## apl-1 (Amyloid-beta-like protein) in Caenorhabditis elegans

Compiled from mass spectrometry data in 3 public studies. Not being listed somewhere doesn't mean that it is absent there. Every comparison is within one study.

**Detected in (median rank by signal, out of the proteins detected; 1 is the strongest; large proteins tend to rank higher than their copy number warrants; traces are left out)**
- young adult [rank 3100 of 4900 (1 study)]
- whole body [rank 3400 of 5300 (1 study)]
- L4 larva [rank 4100 of 6000 (1 study)]

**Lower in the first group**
- ncl-1 RNAi vs control RNAi at adult day 2 [whole adult Caenorhabditis elegans worms fed E. coli HT115]: 3x (n=5)
- adult day 12 vs adult day 2, both control RNAi [whole adult Caenorhabditis elegans worms fed E. coli HT115]: 6.9x (n=5)